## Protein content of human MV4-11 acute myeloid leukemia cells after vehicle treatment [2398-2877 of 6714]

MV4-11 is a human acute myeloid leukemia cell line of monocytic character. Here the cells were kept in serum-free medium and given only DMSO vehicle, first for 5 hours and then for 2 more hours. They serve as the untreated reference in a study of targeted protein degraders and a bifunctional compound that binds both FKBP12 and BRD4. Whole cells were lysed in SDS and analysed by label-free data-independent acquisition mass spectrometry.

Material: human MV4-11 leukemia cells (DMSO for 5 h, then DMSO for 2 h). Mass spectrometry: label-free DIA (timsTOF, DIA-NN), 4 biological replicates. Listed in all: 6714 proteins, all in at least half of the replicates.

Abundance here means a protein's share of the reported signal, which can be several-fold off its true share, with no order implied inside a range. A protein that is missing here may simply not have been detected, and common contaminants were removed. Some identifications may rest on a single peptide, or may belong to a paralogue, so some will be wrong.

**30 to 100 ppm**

| symbol | protein |
| --- | --- |
| AAMP | Angio-associated migratory cell protein |
| ABHD11 | sn-1-specific diacylglycerol lipase ABHD11 |
| ABHD16A | Phosphatidylserine lipase ABHD16A |
| ABRAXAS2 | BRISC complex subunit Abraxas 2 |
| ACAP2 | Arf-GAP with coiled-coil, ANK repeat and PH domain-containing protein 2 |
| ACSF3 | Malonate--CoA ligase ACSF3, mitochondrial |
| ACSS2 | Acetyl-coenzyme A synthetase, cytoplasmic |
| ACTA1 | Actin, alpha skeletal muscle |
| ACTR1B | Beta-centractin |
| ACYP2 | Acylphosphatase-2 |
| ADGRE5 | Adhesion G protein-coupled receptor E5 |
| ADH7 | All-trans-retinol dehydrogenase [NAD(+)] ADH7 |
| ADPRS | ADP-ribosylhydrolase ARH3 |
| AGTRAP | Type-1 angiotensin II receptor-associated protein |
| AHCYL1 | S-adenosylhomocysteine hydrolase-like protein 1 |
| AK1 | Adenylate kinase isoenzyme 1 |
| AK6 | Adenylate kinase isoenzyme 6 |
| AKAP8L | A-kinase anchor protein 8-like |
| ALDH3B1 | Aldehyde dehydrogenase family 3 member B1 |
| ALDH5A1 | Succinate-semialdehyde dehydrogenase, mitochondrial |
| ALG2 | Alpha-1,3/1,6-mannosyltransferase ALG2 |
| ALG3 | Dol-P-Man:Man(5)GlcNAc(2)-PP-Dol alpha-1,3-mannosyltransferase |
| AP1S1 | AP-1 complex subunit sigma-1A |
| AP3S1 | AP-3 complex subunit sigma-1 |
| APOBR | Apolipoprotein B receptor |
| APOE | Apolipoprotein E |
| AQR | RNA helicase aquarius |
| ARFGAP1 | ADP-ribosylation factor GTPase-activating protein 1 |
| ARGLU1 | Arginine and glutamate-rich protein 1 |
| ARHGAP15 | Rho GTPase-activating protein 15 |
| ARHGAP30 | Rho GTPase-activating protein 30 |
| ARHGAP9 | Rho GTPase-activating protein 9 |
| ARMC6 | Armadillo repeat-containing protein 6 |
| ARMC8 | Armadillo repeat-containing protein 8 |
| ARPC1A | Actin-related protein 2/3 complex subunit 1A |
| ASPH | Aspartyl/asparaginyl beta-hydroxylase |
| ATAD3B | ATPase family AAA domain-containing protein 3B |
| ATG4B | Cysteine protease ATG4B |
| ATP6V1F | V-type proton ATPase subunit F |
| AUP1 | Lipid droplet-regulating VLDL assembly factor AUP1 |
| AURKA | Aurora kinase A |
| B2M | Beta-2-microglobulin |
| BCAS2 | Pre-mRNA-splicing factor SPF27 |
| BCL2 | Apoptosis regulator Bcl-2 |
| BIN2 | Bridging integrator 2 |
| BIRC6 | Dual E2 ubiquitin-conjugating enzyme/E3 ubiquitin-protein ligase BIRC6 |
| BMS1 | Ribosome biogenesis protein BMS1 homolog |
| BNIP1 | Vesicle transport protein SEC20 |
| BNIP2 | BCL2/adenovirus E1B 19 kDa protein-interacting protein 2 |
| BPNT1 | 3'(2'),5'-bisphosphate nucleotidase 1 |
| BUD13 | BUD13 homolog |
| C11orf54 | Ester hydrolase C11orf54 |
| C2CD5 | C2 domain-containing protein 5 |
| C8orf33 | UPF0488 protein C8orf33 |
| CALCOCO2 | Calcium-binding and coiled-coil domain-containing protein 2 |
| CALU | Calumenin |
| CARS1 | Cysteine--tRNA ligase, cytoplasmic |
| CBR4 | 3-oxoacyl-[acyl-carrier-protein] reductase |
| CCDC25 | Coiled-coil domain-containing protein 25 |
| CCNA2 | Cyclin-A2 |
| CCR1 | C-C chemokine receptor type 1 |
| CCS | Copper chaperone for superoxide dismutase |
| CD2BP2 | CD2 antigen cytoplasmic tail-binding protein 2 |
| CDC23 | Cell division cycle protein 23 homolog |
| CDK2 | Cyclin-dependent kinase 2 |
| CDK7 | Cyclin-dependent kinase 7 |
| CDKN2AIP | CDKN2A-interacting protein |
| CEBPA | CCAAT/enhancer-binding protein alpha |
| CELF1 | CUGBP Elav-like family member 1 |
| CFAP20 | Cilia- and flagella-associated protein 20 |
| CHCHD2P9/CHCHD2 | Putative coiled-coil-helix-coiled-coil-helix domain-containing protein CHCHD2P9, mitochondrial |
| CHID1 | Chitinase domain-containing protein 1 |
| CHTOP | Chromatin target of PRMT1 protein |
| CIP2A | Protein CIP2A |
| CKB | Creatine kinase B-type |
| CMTM6 | CKLF-like MARVEL transmembrane domain-containing protein 6 |
| CNOT9 | CCR4-NOT transcription complex subunit 9 |
| COIL | Coilin |
| COMMD7 | COMM domain-containing protein 7 |
| COQ8A | Atypical kinase COQ8A, mitochondrial |
| CPNE2 | Copine-2 |
| CPSF2 | Cleavage and polyadenylation specificity factor subunit 2 |
| CRNKL1 | Crooked neck-like protein 1 |
| CST7 | Cystatin-F |
| CSTF1 | Cleavage stimulation factor subunit 1 |
| CTDP1 | RNA polymerase II subunit A C-terminal domain phosphatase |
| CTSS | Cathepsin S |
| CUL1 | Cullin-1 |
| CWC27 | Spliceosome-associated protein CWC27 homolog |
| CYBA | Cytochrome b-245 light chain |
| CYSLTR2 | Cysteinyl leukotriene receptor 2 |
| CYTH2 | Cytohesin-2 |
| CYTH4 | Cytohesin-4 |
| DBN1 | Drebrin |
| DCTN4 | Dynactin subunit 4 |
| DCTPP1 | dCTP pyrophosphatase 1 |
| DCUN1D5 | DCN1-like protein 5 |
| DDI2 | Protein DDI1 homolog 2 |
| DDX20 | Probable ATP-dependent RNA helicase DDX20 |
| DDX3Y | ATP-dependent RNA helicase DDX3Y |
| DDX56 | Probable ATP-dependent RNA helicase DDX56 |
| DENND1C | DENN domain-containing protein 1C |
| DENR | Density-regulated protein |
| DGKZ | Diacylglycerol kinase zeta |
| DHODH | Dihydroorotate dehydrogenase (quinone), mitochondrial |
| DHPS | Deoxyhypusine synthase |
| DHRS4 | Dehydrogenase/reductase SDR family member 4 |
| DHRS7 | Dehydrogenase/reductase SDR family member 7 |
| DHX30 | ATP-dependent RNA helicase DHX30 |
| DHX37 | Probable ATP-dependent RNA helicase DHX37 |
| DIABLO | Diablo IAP-binding mitochondrial protein |
| DIMT1 | Dimethyladenosine transferase |
| DMAC2L | ATP synthase subunit s, mitochondrial |
| DNAAF5 | Dynein axonemal assembly factor 5 |
| DNAJC11 | DnaJ homolog subfamily C member 11 |
| DNAJC13 | DnaJ homolog subfamily C member 13 |
| DNAJC19 | Mitochondrial import inner membrane translocase subunit TIM14 |
| DNAJC2 | DnaJ homolog subfamily C member 2 |
| DNTTIP2 | Deoxynucleotidyltransferase terminal-interacting protein 2 |
| DOCK10 | Dedicator of cytokinesis protein 10 |
| DOCK11 | Dedicator of cytokinesis protein 11 |
| DPF2 | Zinc finger protein ubi-d4 |
| DYNC1LI2 | Cytoplasmic dynein 1 light intermediate chain 2 |
| EEF1E1 | Eukaryotic translation elongation factor 1 epsilon-1 |
| EFL1 | Elongation factor-like GTPase 1 |
| EIF2B5 | Translation initiation factor eIF2B subunit epsilon |
| ELAC2 | Zinc phosphodiesterase ELAC protein 2 |
| EMC7 | Endoplasmic reticulum membrane protein complex subunit 7 |
| EMG1 | Ribosomal RNA small subunit methyltransferase NEP1 |
| EPS15L1 | Epidermal growth factor receptor substrate 15-like 1 |
| ERGIC3 | Endoplasmic reticulum-Golgi intermediate compartment protein 3 |
| EXOC4 | Exocyst complex component 4 |
| EXOC6 | Exocyst complex component 6 |
| EXOSC1 | Exosome complex component CSL4 |
| FADS1 | Acyl-CoA (8-3)-desaturase |
| FAF1 | FAS-associated factor 1 |
| FAM98A | Protein FAM98A |
| FBP1 | Fructose-1,6-bisphosphatase 1 |
| FBP2 | Fructose-1,6-bisphosphatase isozyme 2 |
| FKBP15 | FK506-binding protein 15 |
| FUNDC2 | FUN14 domain-containing protein 2 |
| GABPA | GA-binding protein alpha chain |
| GAK | Cyclin-G-associated kinase |
| GALK2 | N-acetylgalactosamine kinase |
| GALNS | N-acetylgalactosamine-6-sulfatase |
| GBF1 | Golgi-specific brefeldin A-resistance guanine nucleotide exchange factor 1 |
| GDAP2 | Ganglioside-induced differentiation-associated protein 2 |
| GEMIN5 | Gem-associated protein 5 |
| GINS3 | DNA replication complex GINS protein PSF3 |
| GINS4 | DNA replication complex GINS protein SLD5 |
| GLMN | Glomulin |
| GLRX | Glutaredoxin-1 |
| GLRX5 | Glutaredoxin-related protein 5, mitochondrial |
| GMPPA | Mannose-1-phosphate guanylyltransferase regulatory subunit alpha |
| GORASP2 | Golgi reassembly-stacking protein 2 |
| GPD1L | Glycerol-3-phosphate dehydrogenase 1-like protein |
| GPD2 | Glycerol-3-phosphate dehydrogenase, mitochondrial |
| GPKOW | G-patch domain and KOW motifs-containing protein |
| GRSF1 | G-rich sequence factor 1 |
| GSDMD | Gasdermin-D |
| GTF2A1 | Transcription initiation factor IIA subunit 1 |
| GTF2F2 | General transcription factor IIF subunit 2 |
| GTF3C1 | General transcription factor 3C polypeptide 1 |
| HACL1 | 2-hydroxyacyl-CoA lyase 1 |
| HBS1L | HBS1-like protein |
| HEATR3 | HEAT repeat-containing protein 3 |
| HS2ST1 | Heparan sulfate 2-O-sulfotransferase 1 |
| HSD17B8 | (3R)-3-hydroxyacyl-CoA dehydrogenase |
| HSDL2 | Hydroxysteroid dehydrogenase-like protein 2 |
| HTATSF1 | 17S U2 SnRNP complex component HTATSF1 |
| IDH3B | Isocitrate dehydrogenase [NAD] subunit beta, mitochondrial |
| IDUA | Alpha-L-iduronidase |
| IFI35 | Interferon-induced 35 kDa protein |
| IFT25 | Intraflagellar transport protein 25 homolog |
| IKBIP | Inhibitor of nuclear factor kappa-B kinase-interacting protein |
| IKBKG | NF-kappa-B essential modulator |
| IMP4 | U3 small nucleolar ribonucleoprotein protein IMP4 |
| IMPA2 | Inositol monophosphatase 2 |
| IMPDH1 | Inosine-5'-monophosphate dehydrogenase 1 |
| INTS3 | Integrator complex subunit 3 |
| INTS9 | Integrator complex subunit 9 |
| IRAK4 | Interleukin-1 receptor-associated kinase 4 |
| IRF2BP1 | Interferon regulatory factor 2-binding protein 1 |
| ISOC1 | Isochorismatase domain-containing protein 1 |
| ISY1 | Pre-mRNA-splicing factor ISY1 homolog |
| ITM2B | Integral membrane protein 2B |
| ITPR3 | Inositol 1,4,5-trisphosphate-gated calcium channel ITPR3 |
| JAK1 | Tyrosine-protein kinase JAK1 |
| JPT2 | Jupiter microtubule associated homolog 2 |
| KBTBD11 | Kelch repeat and BTB domain-containing protein 11 |
| KCNE5 | Potassium voltage-gated channel subfamily E regulatory beta subunit 5 |
| KCT2 | Keratinocyte-associated transmembrane protein 2 |
| KDM4B | Lysine-specific demethylase 4B |
| KGD4 | Alpha-ketoglutarate dehydrogenase component 4 |
| KRI1 | Protein KRI1 homolog |
| KRR1 | KRR1 small subunit processome component homolog |
| LAMTOR3 | Ragulator complex protein LAMTOR3 |
| LAMTOR4 | Ragulator complex protein LAMTOR4 |
| LILRB4 | Leukocyte immunoglobulin-like receptor subfamily B member 4 |
| LPCAT2 | Lysophosphatidylcholine acyltransferase 2 |
| LSG1 | Large subunit GTPase 1 homolog |
| LST1 | Leukocyte-specific transcript 1 protein |
| LUC7L | Putative RNA-binding protein Luc7-like 1 |
| LXN | Latexin |
| MAK16 | Protein MAK16 homolog |
| MAN2B2 | Epididymis-specific alpha-mannosidase |
| MANBA | Beta-mannosidase |
| MAP1S | Microtubule-associated protein 1S |
| MAP2K4 | Dual specificity mitogen-activated protein kinase kinase 4 |
| MAP4 | Microtubule-associated protein 4 |
| MAP4K4 | Mitogen-activated protein kinase kinase kinase kinase 4 |
| MCU | Calcium uniporter protein, mitochondrial |
| MDN1 | Midasin |
| MDP1 | Magnesium-dependent phosphatase 1 |
| MEAF6 | Chromatin modification-related protein MEAF6 |
| MECR | Enoyl-[acyl-carrier-protein] reductase, mitochondrial |
| MED1 | Mediator of RNA polymerase II transcription subunit 1 |
| MED20 | Mediator of RNA polymerase II transcription subunit 20 |
| MEMO1 | Protein MEMO1 |
| METTL13 | eEF1A lysine and N-terminal methyltransferase |
| MFAP1 | Microfibrillar-associated protein 1 |
| MIX23 | Protein MIX23 |
| MLC1 | Membrane protein MLC1 |
| MLLT1 | Protein ENL |
| MORC3 | MORC family CW-type zinc finger protein 3 |
| MOSPD2 | Motile sperm domain-containing protein 2 |
| MPP7 | MAGUK p55 subfamily member 7 |
| MRPL10 | Large ribosomal subunit protein uL10m |
| MRPL13 | Large ribosomal subunit protein uL13m |
| MRPL27 | Large ribosomal subunit protein bL27m |
| MRPL28 | Large ribosomal subunit protein bL28m |
| MRPL30 | Large ribosomal subunit protein uL30m |
| MRPL34 | Large ribosomal subunit protein bL34m |
| MRPL39 | Large ribosomal subunit protein mL39 |
| MRPL40 | Large ribosomal subunit protein mL40 |
| MRPS18A | Large ribosomal subunit protein mL66 |
| MRPS2 | Small ribosomal subunit protein uS2m |
| MRPS31 | Small ribosomal subunit protein mS31 |
| MTCH1 | Mitochondrial carrier homolog 1 |
| MTX1 | Metaxin-1 |
| NAA50 | N-alpha-acetyltransferase 50 |
| NACC1 | Nucleus accumbens-associated protein 1 |
| NADSYN1 | Glutamine-dependent NAD(+) synthetase |
| NAT1 | Arylamine N-acetyltransferase 1 |
| NBR1 | Next to BRCA1 gene 1 protein |
| NCAPH | Condensin complex subunit 2 |
| NCBP2 | Nuclear cap-binding protein subunit 2 |
| NCEH1 | Neutral cholesterol ester hydrolase 1 |
| NCK1 | SH2/SH3 adapter protein NCK1 |
| NDUFA12 | NADH dehydrogenase [ubiquinone] 1 alpha subcomplex subunit 12 |
| NDUFAF2 | NADH dehydrogenase [ubiquinone] 1 alpha subcomplex assembly factor 2 |
| NDUFAF3 | NADH dehydrogenase [ubiquinone] 1 alpha subcomplex assembly factor 3 |
| NDUFB9 | NADH dehydrogenase [ubiquinone] 1 beta subcomplex subunit 9 |
| NDUFC2 | NADH dehydrogenase [ubiquinone] 1 subunit C2 |
| NDUFS4 | NADH dehydrogenase [ubiquinone] iron-sulfur protein 4, mitochondrial |
| NECAP2 | Adaptin ear-binding coat-associated protein 2 |
| NELFA | Negative elongation factor A |
| NEMF | Ribosome quality control complex subunit NEMF |
| NENF | Neudesin |
| NEU1 | Sialidase-1 |
| NFATC2IP | NFATC2-interacting protein |
| NOP14 | Nucleolar protein 14 |
| NOP16 | Nucleolar protein 16 |
| NRBF2 | Nuclear receptor-binding factor 2 |
| NSMAF | Protein FAN |
| NSUN5 | 28S rRNA (cytosine-C(5))-methyltransferase |
| NTMT1 | N-terminal Xaa-Pro-Lys N-methyltransferase 1 |
| NUBP1 | Cytosolic Fe-S cluster assembly factor NUBP1 |
| NUDT4 | Diphosphoinositol polyphosphate phosphohydrolase 2 |
| NUP188 | Nucleoporin NUP188 |
| NUP37 | Nucleoporin Nup37 |
| OGA | Protein O-GlcNAcase |
| OS9 | Protein OS-9 |
| OTUD6B | Deubiquitinase OTUD6B |
| P3H1 | Prolyl 3-hydroxylase 1 |
| PAF1 | RNA polymerase II-associated factor 1 homolog |
| PALM2AKAP2 | PALM2-AKAP2 fusion protein |
| PAM16 | Mitochondrial import inner membrane translocase subunit TIM16 |
| PARN | Poly(A)-specific ribonuclease PARN |
| PARVG | Gamma-parvin |
| PASK | PAS domain-containing serine/threonine-protein kinase |
| PATZ1 | POZ-, AT hook-, and zinc finger-containing protein 1 |
| PAXX | Protein PAXX |
| PCLAF | PCNA-associated factor |
| PDP1 | [Pyruvate dehydrogenase [acetyl-transferring]]-phosphatase 1, mitochondrial |
| PDRG1 | p53 and DNA damage-regulated protein 1 |
| PECAM1 | Platelet endothelial cell adhesion molecule |
| PELO | Protein pelota homolog |
| PGM3 | Phosphoacetylglucosamine mutase |
| PHAX | Phosphorylated adapter RNA export protein |
| PHF5A | PHD finger-like domain-containing protein 5A |
| PI4KA | Phosphatidylinositol 4-kinase alpha |
| PIGU | GPI-anchor transamidase component PIGU |
| PIK3C3 | Phosphatidylinositol 3-kinase catalytic subunit type 3 |
| PIK3R1 | Phosphatidylinositol 3-kinase regulatory subunit alpha |
| PIK3R4 | Phosphoinositide 3-kinase regulatory subunit 4 |
| PIKFYVE | 1-phosphatidylinositol 3-phosphate 5-kinase |
| PIP4K2A | Phosphatidylinositol 5-phosphate 4-kinase type-2 alpha |
| PIP4P1 | Type 1 phosphatidylinositol 4,5-bisphosphate 4-phosphatase |
| PLA2G15 | Lysosomal phospholipase A and acyltransferase |
| PLCB2 | 1-phosphatidylinositol 4,5-bisphosphate phosphodiesterase beta-2 |
| PLEKHF1 | Pleckstrin homology domain-containing family F member 1 |
| PLGRKT | Plasminogen receptor (KT) |
| POFUT1 | GDP-fucose protein O-fucosyltransferase 1 |
| POGLUT1 | Protein O-glucosyltransferase 1 |
| POGZ | Pogo transposable element with ZNF domain |
| POLE4 | DNA polymerase epsilon subunit 4 |
| POLR1D | DNA-directed RNA polymerases I and III subunit RPAC2 |
| POLR1G | DNA-directed RNA polymerase I subunit RPA34 |
| POLR2G | DNA-directed RNA polymerase II subunit RPB7 |
| POLRMT | DNA-directed RNA polymerase, mitochondrial |
| POP1 | Ribonucleases P/MRP protein subunit POP1 |
| POP4 | Ribonuclease P protein subunit p29 |
| PPIE | Peptidyl-prolyl cis-trans isomerase E |
| PPIP5K2 | Inositol hexakisphosphate and diphosphoinositol-pentakisphosphate kinase 2 |
| PPM1B | Protein phosphatase 1B |
| PPP1R3F | Protein phosphatase 1 regulatory subunit 3F |
| PPP2R2A | Serine/threonine-protein phosphatase 2A 55 kDa regulatory subunit B alpha isoform |
| PPP3CB | Serine/threonine-protein phosphatase 2B catalytic subunit beta isoform |
| PPP3CC | Serine/threonine-protein phosphatase 2B catalytic subunit gamma isoform |
| PPP4C | Serine/threonine-protein phosphatase 4 catalytic subunit |
| PPP4R1 | Serine/threonine-protein phosphatase 4 regulatory subunit 1 |
| PRKCB | Protein kinase C beta type |
| PRP4K | Serine/threonine-protein kinase PRP4 homolog |
| PRPF38B | Pre-mRNA-splicing factor 38B |
| PRSS57 | Serine protease 57 |
| PSTPIP2 | Proline-serine-threonine phosphatase-interacting protein 2 |
| PTEN | Phosphatidylinositol 3,4,5-trisphosphate 3-phosphatase and dual-specificity protein phosphatase PTEN |
| PTER | N-acetyltaurine hydrolase |
| PTGR1 | Prostaglandin reductase 1 |
| PTGR3 | Prostaglandin reductase 3 |
| PTPA | Serine/threonine-protein phosphatase 2A activator |
| PTPRJ | Receptor-type tyrosine-protein phosphatase eta |
| PUM3 | Pumilio homolog 3 |
| PUS7 | Pseudouridylate synthase 7 homolog |
| PXK | PX domain-containing protein kinase-like protein |
| PYCR1 | Pyrroline-5-carboxylate reductase 1, mitochondrial |
| PYCR2 | Pyrroline-5-carboxylate reductase 2 |
| QPRT | Nicotinate-nucleotide pyrophosphorylase [carboxylating] |
| QRICH1 | Transcriptional regulator QRICH1 |
| QSOX2 | Sulfhydryl oxidase 2 |
| RAB11FIP1 | Rab11 family-interacting protein 1 |
| RAB35 | Ras-related protein Rab-35 |
| RABEP2 | Rab GTPase-binding effector protein 2 |
| RABGAP1L | Rab GTPase-activating protein 1-like |
| RANBP9 | Ran-binding protein 9 |
| RB1 | Retinoblastoma-associated protein |
| RBBP4 | Histone-binding protein RBBP4 |
| RBKS | Ribokinase |
| RBM10 | RNA-binding protein 10 |
| RBM12B | RNA-binding protein 12B |
| RBM15 | RNA-binding protein 15 |
| RBM25 | RNA-binding protein 25 |
| RBM5 | RNA-binding protein 5 |
| RECQL | ATP-dependent DNA helicase Q1 |
| REEP4 | Receptor expression-enhancing protein 4 |
| REEP5 | Receptor expression-enhancing protein 5 |
| RFC3 | Replication factor C subunit 3 |
| RHEB | GTP-binding protein Rheb |
| RHOT1 | Mitochondrial Rho GTPase 1 |
| RNF130 | E3 ubiquitin-protein ligase RNF130 |
| ROCK1 | Rho-associated protein kinase 1 |
| ROCK2 | Rho-associated protein kinase 2 |
| RPAP3 | RNA polymerase II-associated protein 3 |
| RRP1 | Ribosomal RNA processing protein 1 homolog A |
| RRP12 | RRP12-like protein |
| RRP1B | Ribosomal RNA processing protein 1 homolog B |
| RTF1 | RNA polymerase-associated protein RTF1 homolog |
| RUNX3 | Runt-related transcription factor 3 |
| S100A10 | Protein S100-A10 |
| SBNO1 | Protein strawberry notch homolog 1 |
| SCAF4 | SR-related and CTD-associated factor 4 |
| SCAMP4 | Secretory carrier-associated membrane protein 4 |
| SCD | Stearoyl-CoA desaturase |
| SCO2 | Protein SCO2 homolog, mitochondrial |
| SEC23A | Protein transport protein Sec23A |
| SEC62 | Translocation protein SEC62 |
| SEH1L | Nucleoporin SEH1 |
| SELENOT | Thioredoxin reductase-like selenoprotein T |
| SF3B5 | Splicing factor 3B subunit 5 |
| SHC1 | SHC-transforming protein 1 |
| SIDT2 | SID1 transmembrane family member 2 |
| SLBP | Histone RNA hairpin-binding protein |
| SLC12A9 | Solute carrier family 12 member 9 |
| SLC30A7 | Zinc transporter 7 |
| SLC35B2 | Adenosine 3'-phospho 5'-phosphosulfate transporter 1 |
| SLC4A1AP | Kanadaptin |
| SLC67A1 | Solute carrier family 67 member A1 |
| SLK | STE20-like serine/threonine-protein kinase |
| SMARCA2 | SWI/SNF-related matrix-associated actin-dependent regulator of chromatin subfamily A member 2 |
| SMARCE1 | SWI/SNF-related matrix-associated actin-dependent regulator of chromatin subfamily E member 1 |
| SNAP23 | Synaptosomal-associated protein 23 |
| SNAPIN | SNARE-associated protein Snapin |
| SOD1 | Superoxide dismutase [Cu-Zn] |
| SPART | Spartin |
| SPC25 | Kinetochore protein Spc25 |
| SRC | Proto-oncogene tyrosine-protein kinase Src |
| SRSF4 | Serine/arginine-rich splicing factor 4 |
| STAG2 | Cohesin subunit SA-2 |
| SUDS3 | Sin3 histone deacetylase corepressor complex component SDS3 |
| SULT1A1 | Sulfotransferase 1A1 |
| SUPV3L1 | ATP-dependent RNA helicase SUPV3L1, mitochondrial |
| SYNE3 | Nesprin-3 |
| SYVN1 | E3 ubiquitin-protein ligase synoviolin |
| TACO1 | Translational activator of cytochrome c oxidase 1 |
| TARBP1 | tRNA (guanosine(18)-2'-O)-methyltransferase TARBP1 |
| TARS2 | Threonine--tRNA ligase, mitochondrial |
| TBC1D13 | TBC1 domain family member 13 |
| TCOF1 | Treacle protein |
| TELO2 | Telomere length regulation protein TEL2 homolog |
| TGFBI | Transforming growth factor-beta-induced protein ig-h3 |
| TGOLN2 | Trans-Golgi network integral membrane protein 2 |
| THOC1 | THO complex subunit 1 |
| THOC5 | THO complex subunit 5 |
| TIFAB | TRAF-interacting protein with FHA domain-containing protein B |
| TIMM10B | Mitochondrial import inner membrane translocase subunit Tim10 B |
| TMED1 | Transmembrane emp24 domain-containing protein 1 |
| TMED2 | Transmembrane emp24 domain-containing protein 2 |
| TMED3 | Transmembrane emp24 domain-containing protein 3 |
| TMEM214 | Transmembrane protein 214 |
| TMEM30A | Cell cycle control protein 50A |
| TOE1 | Target of EGR1 protein 1 |
| TOMM5 | Mitochondrial import receptor subunit TOM5 homolog |
| TOMM6 | Mitochondrial import receptor subunit TOM6 homolog |
| TOR2A | Torsin-2A |
| TRAF3IP3 | TRAF3-interacting JNK-activating modulator |
| TRAM1 | Translocating chain-associated membrane protein 1 |
| TRMT1 | tRNA (guanine(26)-N(2))-dimethyltransferase |
| TTC28 | Tetratricopeptide repeat protein 28 |
| TTC4 | Tetratricopeptide repeat protein 4 |
| TUBGCP2 | Gamma-tubulin complex component 2 |
| TXLNA | Alpha-taxilin |
| TXNDC9 | Thioredoxin domain-containing protein 9 |
| UBA3 | NEDD8-activating enzyme E1 catalytic subunit |
| UBA5 | Ubiquitin-like modifier-activating enzyme 5 |
| UBE2A | Ubiquitin-conjugating enzyme E2 A |
| UBE3C | Ubiquitin-protein ligase E3C |
| UBE4A | Ubiquitin conjugation factor E4 A |
| UBL4A | Ubiquitin-like protein 4A |
| UBQLN4 | Ubiquilin-4 |
| UBR5 | E3 ubiquitin-protein ligase UBR5 |
| UBXN7 | UBX domain-containing protein 7 |
| UCHL3 | Ubiquitin carboxyl-terminal hydrolase isozyme L3 |
| URI1 | Unconventional prefoldin RPB5 interactor 1 |
| USP11 | Ubiquitin carboxyl-terminal hydrolase 11 |
| USP48 | Ubiquitin carboxyl-terminal hydrolase 48 |
| UTP18 | U3 small nucleolar RNA-associated protein 18 homolog |
| UTP3 | Something about silencing protein 10 |
| UVRAG | UV radiation resistance-associated gene protein |
| VAPB | Vesicle-associated membrane protein-associated protein B/C |
| VIPAS39 | Spermatogenesis-defective protein 39 homolog |
| VKORC1L1 | Vitamin K epoxide reductase complex subunit 1-like protein 1 |
| VPS13C | Intermembrane lipid transfer protein VPS13C |
| VPS18 | Vacuolar protein sorting-associated protein 18 homolog |
| VPS36 | Vacuolar protein-sorting-associated protein 36 |
| VPS53 | Vacuolar protein sorting-associated protein 53 homolog |
| WASH6P | WAS protein family homolog 6 |
| WASHC4 | WASH complex subunit 4 |
| WDFY4 | WD repeat- and FYVE domain-containing protein 4 |
| WDR12 | Ribosome biogenesis protein WDR12 |
| WDR26 | WD repeat-containing protein 26 |
| WDR48 | WD repeat-containing protein 48 |
| WDR81 | WD repeat-containing protein 81 |
| WIPF1 | WAS/WASL-interacting protein family member 1 |
| WRNIP1 | ATPase WRNIP1 |
| WTAP | Pre-mRNA-splicing regulator WTAP |
| XAB2 | Pre-mRNA-splicing factor SYF1 |
| XPO5 | Exportin-5 |
| YIPF4 | Protein YIPF4 |
| YTHDC1 | YTH domain-containing protein 1 |
| ZBTB33 | Transcriptional regulator Kaiso |
| ZCCHC3 | Zinc finger CCHC domain-containing protein 3 |
| ZFYVE26 | Zinc finger FYVE domain-containing protein 26 |
| ZMYM2 | Zinc finger MYM-type protein 2 |
| ZMYND8 | MYND-type zinc finger-containing chromatin reader ZMYND8 |
| ZNF326 | DBIRD complex subunit ZNF326 |
| ZNF622 | Cytoplasmic 60S subunit biogenesis factor ZNF622 |
| ZNF674 | Zinc finger protein 674 |
| ZNHIT2 | Zinc finger HIT domain-containing protein 2 |
| ZRANB2 | Zinc finger Ran-binding domain-containing protein 2 |